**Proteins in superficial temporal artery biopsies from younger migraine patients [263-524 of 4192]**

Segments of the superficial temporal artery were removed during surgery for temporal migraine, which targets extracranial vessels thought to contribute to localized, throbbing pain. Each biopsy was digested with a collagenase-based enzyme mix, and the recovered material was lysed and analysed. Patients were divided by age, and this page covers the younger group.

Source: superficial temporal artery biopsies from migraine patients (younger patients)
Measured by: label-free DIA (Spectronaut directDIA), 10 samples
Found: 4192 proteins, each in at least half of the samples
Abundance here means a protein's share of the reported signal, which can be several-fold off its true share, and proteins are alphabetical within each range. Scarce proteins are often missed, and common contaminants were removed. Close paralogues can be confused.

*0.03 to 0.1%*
Gene name,Protein id,Description
ACAA2,P42765,"3-ketoacyl-CoA thiolase, mitochondrial"
ACOT9,Q9Y305,"Acyl-coenzyme A thioesterase 9, mitochondrial"
ACTG2,P63267,"Actin, gamma-enteric smooth muscle"
ALDH7A1,P49419,Alpha-aminoadipic semialdehyde dehydrogenase
ALDH9A1,P49189,4-trimethylaminobutyraldehyde dehydrogenase
ANXA7,P20073,Annexin A7
ARPC3,O15145,Actin-related protein 2/3 complex subunit 3
ARPC4,P59998,Actin-related protein 2/3 complex subunit 4
ASAH1,Q13510,Acid ceramidase
ATP1B3,P54709,Sodium/potassium-transporting ATPase subunit beta-3
BGN,P21810,Biglycan
CACNA2D1,P54289,Voltage-dependent calcium channel subunit alpha-2/delta-1
CD47,Q08722,Leukocyte surface antigen CD47
CNP,P09543,"2',3'-cyclic-nucleotide 3'-phosphodiesterase"
COL8A1,P27658,Collagen alpha-1(VIII) chain
COX5B,P10606,"Cytochrome c oxidase subunit 5B, mitochondrial"
CRYAB,P02511,Alpha-crystallin B chain
CSRP1,P21291,Cysteine and glycine-rich protein 1
CYC1,P08574,"Cytochrome c1, heme protein, mitochondrial"
CYCS,P99999,Cytochrome c
DDOST,P39656,Dolichyl-diphosphooligosaccharide--protein glycosyltransferase 48 kDa subunit
DHRS7,Q9Y394,Dehydrogenase/reductase SDR family member 7
DLAT,P10515,"Dihydrolipoyllysine-residue acetyltransferase component of pyruvate dehydrogenase complex, mitochondrial"
DYNC1H1,Q14204,Cytoplasmic dynein 1 heavy chain 1
EEF1A1/EEF1A1P5,P68104,Elongation factor 1-alpha 1
FAM162A,Q96A26,Protein FAM162A
FKBP2,P26885,Peptidyl-prolyl cis-trans isomerase FKBP2
FN1,P02751,Fibronectin
GLIPR2,Q9H4G4,Golgi-associated plant pathogenesis-related protein 1
GNA11,P29992,Guanine nucleotide-binding protein subunit alpha-11
GNAI1,P63096,Guanine nucleotide-binding protein G(i) subunit alpha-1
GPD2,P43304,"Glycerol-3-phosphate dehydrogenase, mitochondrial"
GPNMB,Q14956,Transmembrane glycoprotein NMB
H1-4,P10412,Histone H1.4
HBD,P02042,Hemoglobin subunit delta
HK1,P19367,Hexokinase-1
HLA-A,P04439,"HLA class I histocompatibility antigen, A alpha chain"
HSP90AB1,P08238,Heat shock protein HSP 90-beta
HSPA1A/HSPA1B,P0DMV8,Heat shock 70 kDa protein 1A
HSPA8,P11142,Heat shock cognate 71 kDa protein
IDH3A,P50213,"Isocitrate dehydrogenase [NAD] subunit alpha, mitochondrial"
IGHM,P01871,Immunoglobulin heavy constant mu
IQGAP1,P46940,Ras GTPase-activating-like protein IQGAP1
ITGA6,P23229,Integrin alpha-6
JAM3,Q9BX67,Junctional adhesion molecule C
LDHA,P00338,L-lactate dehydrogenase A chain
LDHB,P07195,L-lactate dehydrogenase B chain
LGALS1,P09382,Galectin-1
LMAN2,Q12907,Vesicular integral-membrane protein VIP36
LNPEP,Q9UIQ6,Leucyl-cystinyl aminopeptidase
LXN,Q9BS40,Latexin
MBP,P02686,Myelin basic protein
NDUFA13,Q9P0J0,NADH dehydrogenase [ubiquinone] 1 alpha subcomplex subunit 13
NDUFB10,O96000,NADH dehydrogenase [ubiquinone] 1 beta subcomplex subunit 10
NDUFB8,O95169,"NADH dehydrogenase [ubiquinone] 1 beta subcomplex subunit 8, mitochondrial"
NDUFS3,O75489,"NADH dehydrogenase [ubiquinone] iron-sulfur protein 3, mitochondrial"
NME2,P22392,Nucleoside diphosphate kinase B
NRM,Q8IXM6,Nurim
PCYOX1,Q9UHG3,Prenylcysteine oxidase 1
PDHA1,P08559,"Pyruvate dehydrogenase E1 component subunit alpha, somatic form, mitochondrial"
PDIA4,P13667,Protein disulfide-isomerase A4
RAB11B,Q15907,Ras-related protein Rab-11B
RAB5A,P20339,Ras-related protein Rab-5A
RTN4,Q9NQC3,Reticulon-4
SAMM50,Q9Y512,Sorting and assembly machinery component 50 homolog
SCARB2,Q14108,Lysosome membrane protein 2
SLC25A1,P53007,"Tricarboxylate transport protein, mitochondrial"
SOD3,P08294,Extracellular superoxide dismutase [Cu-Zn]
SUCLG2,Q96I99,"Succinate--CoA ligase [GDP-forming] subunit beta, mitochondrial"
SUSD2,Q9UGT4,Sushi domain-containing protein 2
TGM2,P21980,Protein-glutamine gamma-glutamyltransferase 2
TPI1,P60174,Triosephosphate isomerase
TUBB,P07437,Tubulin beta chain
VWF,P04275,von Willebrand factor
YWHAE,P62258,14-3-3 protein epsilon
YWHAG,P61981,14-3-3 protein gamma

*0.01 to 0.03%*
Gene name,Accession,Description
A0A1W2PPY5,A0A1W2PPY5,Calcium-activated potassium channel subunit alpha-1
A1BG,P04217,Alpha-1B-glycoprotein
ABHD10,Q9NUJ1,"Palmitoyl-protein thioesterase ABHD10, mitochondrial"
ACADS,P16219,"Short-chain specific acyl-CoA dehydrogenase, mitochondrial"
ACOT1,Q86TX2,Acyl-coenzyme A thioesterase 1
ACTR2,P61160,Actin-related protein 2
ADH1B,P00325,All-trans-retinol dehydrogenase [NAD(+)] ADH1B
AFG3L2,Q9Y4W6,Mitochondrial inner membrane m-AAA protease component AFG3L2
AIFM1,O95831,"Apoptosis-inducing factor 1, mitochondrial"
ALAD,P13716,Delta-aminolevulinic acid dehydratase
ALDH3A2,P51648,Aldehyde dehydrogenase family 3 member A2
APOOL,Q6UXV4,MICOS complex subunit MIC27
ARPC2,O15144,Actin-related protein 2/3 complex subunit 2
ARPC5,O15511,Actin-related protein 2/3 complex subunit 5
ASPN,Q9BXN1,Asporin
ATP1B1,P05026,Sodium/potassium-transporting ATPase subunit beta-1
ATP2A2,P16615,Sarcoplasmic/endoplasmic reticulum calcium ATPase 2
ATP2B4,P23634,Plasma membrane calcium-transporting ATPase 4
ATP5F1D,P30049,"ATP synthase F(1) complex subunit delta, mitochondrial"
ATP5MF-PTCD1,G3V325,ATP5MF-PTCD1 readthrough
BCAT2,O15382,"Branched-chain-amino-acid aminotransferase, mitochondrial"
BLVRB,P30043,Flavin reductase (NADPH)
BST1,Q10588,ADP-ribosyl cyclase/cyclic ADP-ribose hydrolase 2
C17orf58,Q2M2W7,UPF0450 protein C17orf58
CALD1,Q05682,Caldesmon
CALM1/CALM2/CALM3,P0DP23,Calmodulin-1
CAMP,P49913,Cathelicidin antimicrobial peptide
CAP1,Q01518,Adenylyl cyclase-associated protein 1
CAPN1,P07384,Calpain-1 catalytic subunit
CAPNS1,P04632,Calpain small subunit 1
CAPZB,P47756,F-actin-capping protein subunit beta
CAVIN3,Q969G5,Caveolae-associated protein 3
CBR4,Q8N4T8,3-oxoacyl-[acyl-carrier-protein] reductase
CCT3,P49368,T-complex protein 1 subunit gamma
CCT8,P50990,T-complex protein 1 subunit theta
CD151,P48509,CD151 antigen
CD36,P16671,Platelet glycoprotein 4
CES1,P23141,Liver carboxylesterase 1
CHMP4B,Q9H444,Charged multivesicular body protein 4b
CISD1,Q9NZ45,CDGSH iron-sulfur domain-containing protein 1
CNN1,P51911,Calponin-1
CPT2,P23786,"Carnitine O-palmitoyltransferase 2, mitochondrial"
CRYZ,Q08257,Quinone oxidoreductase
CTSD,P07339,Cathepsin D
CXCL12,P48061,Stromal cell-derived factor 1
CYBRD1,Q53TN4,Plasma membrane ascorbate-dependent reductase CYBRD1
DBT,P11182,"Lipoamide acyltransferase component of branched-chain alpha-keto acid dehydrogenase complex, mitochondrial"
DES,P17661,Desmin
DIABLO,Q9NR28,Diablo IAP-binding mitochondrial protein
DPT,Q07507,Dermatopontin
DPYSL2,A0A1C7CYX9,Dihydropyrimidinase-related protein 2
DSTN,P60981,Destrin
DYSF,O75923,Dysferlin
ECHS1,P30084,"Enoyl-CoA hydratase, mitochondrial"
ECI1,P42126,"Enoyl-CoA delta isomerase 1, mitochondrial"
ECI2,O75521,Enoyl-CoA delta isomerase 2
EHD2,Q9NZN4,EH domain-containing protein 2
ELN,P15502,Elastin
ENDOD1,O94919,Endonuclease domain-containing 1 protein
ERGIC1,Q969X5,Endoplasmic reticulum-Golgi intermediate compartment protein 1
ERLIN2,O94905,Erlin-2
ERP44,Q9BS26,Endoplasmic reticulum resident protein 44
ETFA,P13804,"Electron transfer flavoprotein subunit alpha, mitochondrial"
FAHD1,Q6P587,"Oxaloacetate tautomerase FAHD1, mitochondrial"
FHL1,Q13642,Four and a half LIM domains protein 1
FLNC,Q14315,Filamin-C
FZD7,O75084,Frizzled-7
GATD3,P0DPI2,"Glutamine amidotransferase-like class 1 domain-containing protein 3, mitochondrial"
GCDH,Q92947,"Glutaryl-CoA dehydrogenase, mitochondrial"
GDI2,P50395,Rab GDP dissociation inhibitor beta
GGT5,P36269,Glutathione hydrolase 5 proenzyme
GLG1,Q92896,Golgi apparatus protein 1
GNA13,Q14344,Guanine nucleotide-binding protein subunit alpha-13
GP1BB,P13224,Platelet glycoprotein Ib beta chain
GPX1,P07203,Glutathione peroxidase 1
GRPEL1,Q9HAV7,"GrpE protein homolog 1, mitochondrial"
GSTK1,Q9Y2Q3,Glutathione S-transferase kappa 1
GYG1,P46976,Glycogenin-1
H2AZ1/H2AZ2,P0C0S5,Histone H2A.Z
HBG1,P69891,Hemoglobin subunit gamma-1
HIBCH,Q6NVY1,"3-hydroxyisobutyryl-CoA hydrolase, mitochondrial"
HINT2,Q9BX68,Adenosine 5'-monophosphoramidase HINT2
HLA-DRB1,P01911,"HLA class II histocompatibility antigen, DRB1 beta chain"
HM13,Q8TCT9,Signal peptide peptidase
HP,P00738,Haptoglobin
HPCAL1,P37235,Hippocalcin-like protein 1
HYOU1,Q9Y4L1,Hypoxia up-regulated protein 1
IGHG2,P01859,Immunoglobulin heavy constant gamma 2
IGKV3-20,P01619,Immunoglobulin kappa variable 3-20
ILK,Q13418,Scaffold protein ILK
ITGA5,P08648,Integrin alpha-5
ITGA8,P53708,Integrin alpha-8
ITGB5,P18084,Integrin beta-5
ITPR1,Q14643,"Inositol 1,4,5-trisphosphate-gated calcium channel ITPR1"
LAMA4,Q16363,Laminin subunit alpha-4
LGALS3,P17931,Galectin-3
LMAN1,P49257,Protein ERGIC-53
LMNA,P02545,Prelamin-A/C
LONP1,P36776,"Lon protease homolog, mitochondrial"
LPCAT2,Q7L5N7,Lysophosphatidylcholine acyltransferase 2
LRP1,Q07954,Prolow-density lipoprotein receptor-related protein 1
LRPPRC,P42704,"Leucine-rich PPR motif-containing protein, mitochondrial"
LYZ,P61626,Lysozyme C
MGST2,Q99735,Microsomal glutathione S-transferase 2
MTCH2,Q9Y6C9,Mitochondrial carrier homolog 2
MVP,Q14764,Major vault protein
MYH1,P12882,Myosin-1
MYH10,P35580,Myosin-10
MYLK,Q15746,"Myosin light chain kinase, smooth muscle"
MYRFL,Q96LU7,Myelin regulatory factor-like protein
NCSTN,Q92542,Nicastrin
NDUFA10,O95299,"NADH dehydrogenase [ubiquinone] 1 alpha subcomplex subunit 10, mitochondrial"
NDUFA4,O00483,Cytochrome c oxidase subunit NDUFA4
NDUFA8,P51970,NADH dehydrogenase [ubiquinone] 1 alpha subcomplex subunit 8
NDUFA9,Q16795,"NADH dehydrogenase [ubiquinone] 1 alpha subcomplex subunit 9, mitochondrial"
NDUFB1,O75438,NADH dehydrogenase [ubiquinone] 1 beta subcomplex subunit 1
NDUFB9,Q9Y6M9,NADH dehydrogenase [ubiquinone] 1 beta subcomplex subunit 9
NDUFC2,O95298,NADH dehydrogenase [ubiquinone] 1 subunit C2
NDUFS2,O75306,"NADH dehydrogenase [ubiquinone] iron-sulfur protein 2, mitochondrial"
NECTIN1,Q15223,Nectin-1
NIBAN1,Q9BZQ8,Protein Niban 1
NID2,Q14112,Nidogen-2
NIPSNAP3B,Q9BS92,Protein NipSnap homolog 3B
NRAS,P01111,GTPase NRas
OLFML1,Q6UWY5,Olfactomedin-like protein 1
OPA1,O60313,"Dynamin-like GTPase OPA1, mitochondrial"
PCCA,P05165,"Propionyl-CoA carboxylase alpha chain, mitochondrial"
PDCD6,O75340,Programmed cell death protein 6
PGK1,P00558,Phosphoglycerate kinase 1
PGM5,Q15124,Phosphoglucomutase-like protein 5
PHGDH,O43175,D-3-phosphoglycerate dehydrogenase
PI15,O43692,Peptidase inhibitor 15
PLN,P26678,Phospholamban
PLS3,P13797,Plastin-3
POTEI,P0CG38,POTE ankyrin domain family member I
PPP2R1A,P30153,Serine/threonine-protein phosphatase 2A 65 kDa regulatory subunit A alpha isoform
PRDX2,P32119,Peroxiredoxin-2
PRDX4,Q13162,Peroxiredoxin-4
PSMA1,P25786,Proteasome subunit alpha type-1
PSME1,Q06323,Proteasome activator complex subunit 1
PYGB,P11216,"Glycogen phosphorylase, brain form"
RAB7A,P51149,Ras-related protein Rab-7a
RAN,P62826,GTP-binding nuclear protein Ran
REEP5,Q00765,Receptor expression-enhancing protein 5
RPL12,P30050,Large ribosomal subunit protein uL11
RPN2,P04844,Dolichyl-diphosphooligosaccharide--protein glycosyltransferase subunit 2
RPS9,P46781,Small ribosomal subunit protein uS4
RRAS2,P62070,Ras-related protein R-Ras2
S100A9,P06702,Protein S100-A9
SERPING1,P05155,Plasma protease C1 inhibitor
SERPINH1,P50454,Serpin H1
SF3B2,Q13435,Splicing factor 3B subunit 2
SFXN1,Q9H9B4,Sideroflexin-1
SHMT2,P34897,"Serine hydroxymethyltransferase, mitochondrial"
SLC14A1,Q13336,Urea transporter 1
SLC22A3,O75751,Solute carrier family 22 member 3
SLC25A11,Q02978,Mitochondrial 2-oxoglutarate/malate carrier protein
SLC25A3,Q00325,Solute carrier family 25 member 3
SLIRP,Q9GZT3,"SRA stem-loop-interacting RNA-binding protein, mitochondrial"
SOD1,P00441,Superoxide dismutase [Cu-Zn]
SRI,P30626,Sorcin
SSR1,P43307,Translocon-associated protein subunit alpha
SSR4,P51571,Translocon-associated protein subunit delta
ST13,P50502,Hsc70-interacting protein
STOML2,Q9UJZ1,"Stomatin-like protein 2, mitochondrial"
STT3A,P46977,Dolichyl-diphosphooligosaccharide--protein glycosyltransferase subunit STT3A
SUCLA2,Q9P2R7,"Succinate--CoA ligase [ADP-forming] subunit beta, mitochondrial"
SUN2,Q9UH99,SUN domain-containing protein 2
SYP,P08247,Synaptophysin
SYPL1,Q16563,Synaptophysin-like protein 1
TAGLN2,P37802,Transgelin-2
TBXAS1,P24557,Thromboxane-A synthase
TMED4,Q7Z7H5,Transmembrane emp24 domain-containing protein 4
TMSB4X,P62328,Thymosin beta-4
TPM3,P06753,Tropomyosin alpha-3 chain
TRAPPC6B,Q86SZ2,Trafficking protein particle complex subunit 6B
TSPAN8,P19075,Tetraspanin-8
TST,Q16762,Thiosulfate sulfurtransferase
TUBB2A,Q13885,Tubulin beta-2A chain
TUBB6,Q9BUF5,Tubulin beta-6 chain
TXN,P10599,Thioredoxin
UGGT1,Q9NYU2,UDP-glucose:glycoprotein glucosyltransferase 1
VCAN,P13611,Versican core protein
VCP,P55072,Transitional endoplasmic reticulum ATPase
YWHAB,P31946,14-3-3 protein beta/alpha
YWHAQ,P27348,14-3-3 protein theta